# LF Lactotransferrin, Ovis aries

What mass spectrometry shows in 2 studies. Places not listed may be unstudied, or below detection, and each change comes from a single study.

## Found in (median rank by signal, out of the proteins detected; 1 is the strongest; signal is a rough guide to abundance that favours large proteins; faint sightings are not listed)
sperm: #57 of 580 (1 study)

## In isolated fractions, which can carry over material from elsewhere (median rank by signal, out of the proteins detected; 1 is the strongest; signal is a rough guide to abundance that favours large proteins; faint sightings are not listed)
amniotic epithelial cells, microvesicle-depleted culture medium: #61 of 2100 (1 study)
amniotic epithelial cells, culture medium: #93 of 2400 (1 study)